Title: pyrB (Aspartate carbamoyltransferase catalytic subunit) in Pseudomonas aeruginosa

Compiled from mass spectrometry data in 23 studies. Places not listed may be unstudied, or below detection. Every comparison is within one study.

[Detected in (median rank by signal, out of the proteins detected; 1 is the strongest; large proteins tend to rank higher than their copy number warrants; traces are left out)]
cultured cells (Pseudomonas aeruginosa with Pseudomonas phage WCHPA-P1); #200 of 3400 (1 study)
pellicle biofilm; #180 of 1800 (1 study)
cultured cells (Pseudomonas aeruginosa with Pseudomonas phage phiKZ); #640 of 3000 (2 studies, 520 to 750)
cultured cells; #720 of 2700 (18 studies, middle half 600 to 810)
intracellular in epithelial cells (Pseudomonas aeruginosa with Homo sapiens); #1100 of 4200 (1 study)

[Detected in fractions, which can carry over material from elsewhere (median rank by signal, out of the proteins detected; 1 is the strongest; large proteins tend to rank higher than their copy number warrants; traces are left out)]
cultured cells, extracellular vesicles; #230 of 1500 (2 studies, 220 to 240)
cultured cells, membranes; #880 of 3600 (1 study)

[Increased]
oxaborole-resistant mutant 5 vs wild type [Pseudomonas aeruginosa cultured in LB medium to early stationary phase]: 1.8× (n=4)
oxaborole-resistant mutant 7 vs wild type [Pseudomonas aeruginosa cultured in LB medium to early stationary phase]: 1.9× (n=4)
oxaborole-resistant mutant 11 vs wild type [Pseudomonas aeruginosa cultured in LB medium to early stationary phase]: 2.2× (n=4)